**Oryza sativa OsJ_18245 – UDP-glucuronate decarboxylase**

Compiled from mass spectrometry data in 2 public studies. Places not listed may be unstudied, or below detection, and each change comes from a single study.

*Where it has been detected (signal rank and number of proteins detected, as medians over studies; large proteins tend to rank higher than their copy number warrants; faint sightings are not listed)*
leaf	#1900 of 7700 (2 studies, 1300 to 2500)
seed	#3600 of 6000 (1 study)

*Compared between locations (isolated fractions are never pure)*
seed vs leaf, in Oryza sativa: 4.6-fold lower (n=3)